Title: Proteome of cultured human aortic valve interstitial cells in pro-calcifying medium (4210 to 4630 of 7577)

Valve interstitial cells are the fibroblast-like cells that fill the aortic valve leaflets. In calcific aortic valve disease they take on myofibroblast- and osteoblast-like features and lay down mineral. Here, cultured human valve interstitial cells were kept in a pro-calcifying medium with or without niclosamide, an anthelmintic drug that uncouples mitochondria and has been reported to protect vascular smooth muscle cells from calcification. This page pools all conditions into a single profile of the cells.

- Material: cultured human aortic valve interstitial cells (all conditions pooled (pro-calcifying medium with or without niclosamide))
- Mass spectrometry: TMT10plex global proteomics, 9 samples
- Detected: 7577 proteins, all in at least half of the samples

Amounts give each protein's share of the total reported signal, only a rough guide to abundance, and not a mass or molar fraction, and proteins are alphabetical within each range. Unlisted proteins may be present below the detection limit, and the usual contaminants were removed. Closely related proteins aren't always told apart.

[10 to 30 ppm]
AAAS; ADAMTS2; ADARB1; ADCY9; AGPAT5; AIG1; AKAP17A; AKT2; ALG6.
ANGPTL4; ANKRD26; ANTKMT; AP5M1; APOBEC3G; ARFIP2; ARHGAP29; ARHGAP5; ARID1A.
ARMT1; ARSD; ASNS; ATF7IP; ATG101; ATG5; ATP8A1; ATP8B3; ATRIP.
B3GLCT; B3GNT9; B4GAT1; B9D1; BBS2; BCCIP; BIN3; BLTP3A; BMP1.
BORCS5; BORCS6; BRCC3; BRD8; BTAF1; BUD31; C1D; C5orf24; CA12.
CAMSAP1; CAV2; CBLB; CCDC25; CCDC91; CDC34; CDK16; CDK9; CDYL.
CEP250; CHCHD4; CHD9; CISD3; CLCN5; CLEC16A; CMC1; CMC2; CNNM3.
CNOT9; CNST; CNTRL; COPG2; CSK; CTDP1; CTNNAL1; CXXC1; DCAF13.
DCAF6; DCAF7; DCAKD; DCUN1D3; DCUN1D5; DDB2; DDX51; DFFA; DHX37.
DIAPH3; DIMT1; DMXL2; DNAAF5; DNAJC21; DOK1; DPF2; DYM; EGFL7.
EGLN1; EHMT2; EI24; ELP1; ENTPD5; EP400; EPB41L5; EPM2AIP1; ERAL1.
ERCC4; EVI2B; EXOC6; EXOSC2; EXOSC7; EXTL3; FAM118B; FAM174A; FAM185A.
FASTKD2; FBXO38; FCHO2; FGD4; FLCN; FNBP1L; FOXK2; GALC; GEMIN7.
GFPT2; GIGYF1; GIPC1; GLTP; GNL3L; GPC6; GPRC5B; GPSM1; GPX3.
GPX7; GRAMD4; GTF2B; GTF2E2; GTF3C5; GULP1; H1-4/H1-3; HDAC5; HEATR5A.
HECTD3; HEPH; HERPUD1; HFE; HGSNAT; HMBS; HPS5; HSD17B8; HTRA2.
HYCC1; IFIH1; IGFBP5; IMPA1; INA; INMT; INPP5A; INPP5F; INTS6.
INTS9; IPO8; IREB2; IRF3; IRF9; ISCA1; ITM2C; KCTD10; KCTD18.
KDM1A; KNOP1; KRR1; LBR; LRCH3; LRP12; LRRC40; LRRC41; LSM2.
LSM7; LXN; LZTS2; MAFG; MALT1; MAP3K7; MAP4K5; MARCKSL1; MBTPS2.
MCC; MCM7; MCOLN1; MED14; MED17; MED23; MED27; MED8; MEGF8.
METTL13; METTL15; MFSD5; MGP; MIB2; MIEF1; MKRN2; MLF2; MOB1B/MOB1A.
MOB2; MORC2; MORF4L1; MRPL10; MSRA; MSTO1; MT2A/MT1X/MT1G/…; MTCL2; MTMR1.
MUL1; MVK; MYL6B; MYO19; MYORG; MYOZ2; NAA20; NAPEPLD; NAT14.
NBEA; NBEAL1; NCOA6; NDST1; NEDD1; NELFB; NEO1; NFKB1; NGDN.
NHLRC2; NHLRC3; NIF3L1; NPHS1; NRM; NSUN4; NT5C; NT5DC1; NTN4.
NUP43; OGFOD3; OSBPL11; OSMR; OTUD7B; OTULIN; PACS2; PAFAH1B2; PARL.
PARP12; PAXBP1; PAXX; PCF11; PDE5A; PDF; PEDS1; PEX1; PEX10.
PEX12; PEX16; PFKFB2; PFN2; PGBD3; PGM2L1; PIGG; PIGN; PIK3R2.
PIK3R4; PLEKHB2; PLXNA3; POLR2D; POLR3C; POM121; PPIG; PPP3R1; PPWD1.
PRKD2; PSMB9; PTPN2; PTPRA; PTPRM; PUS7; PXMP4; PYCR3; Uncharacterized protein FLJ45252 (Q6ZSR9).
QRSL1; RAB33B; RANBP3; RAPGEF2; RASA3; RBBP9; RBM27; RBM42; RBPMS.
RCL1; RETREG2; RFX5; RGS3; RHOB; RHOQ; RNASEL; RNF123; RPP30.
RPRD2; RRM1; RUFY3; SAYSD1; SDE2; SEC24A; SEPHS1; SGPP1; SH3KBP1.
SIRT3; SLC16A2; SLC1A5; SLC25A40; SLC25A51/SLC25A52; SLC2A1; SLC2A10; SLC30A5; SLC35A1.
SLC39A10; SLC39A14; SLC43A2; SLC49A4; SLC7A1; SLC9A1; SLC9B2; SMAD3; SMG6.
SNF8; SNRPD3; SNRPE; SNX30; SNX7; SORD; SOS1; SP140L; SRCAP.
SRD5A3; SREK1; SRFBP1; SRPK1; STARD7; STEAP3; STRBP; STX10; STXBP5.
SYNE2; SYNJ1; SYNJ2BP; SYNRG; SZRD1; SZT2; TAF6; TAMM41; TBC1D2.
TBC1D4; TBCE; TCF20; TDRKH; TEFM; TELO2; TERF2; TERF2IP; TFIP11.
THOC7; TMBIM6; TMED8; TMEM11; TMEM120A; TMEM141; TMEM94; TMOD1; TNFAIP2.
TNFAIP8; TNIP1; TOMM22; TOP2A; TP53; TRADD; TRAF2; TRAM2; TRAPPC11.
TRAPPC9; TRIM22; TRIM33; TRIM38; TRMT11; TSPAN8; TSPYL5; TTC27; TTC28.
TTF2; TUBB1; TUSC3; UBE2J1; UBE3A; UBL5; UBQLN4; UFSP2; UPF3B.
UROD; USP33; UTP4; VCPIP1; VEZT; VLDLR; VPS13D; VPS50; WASHC2A.
WDR24; WDR59; WDR77; WIZ; WNT5B; WWC2; XIRP1; XPOT; XRCC1.
YEATS4; ZBTB20; ZC3H7B; ZDHHC2; ZDHHC24; ZFYVE1; ZFYVE9.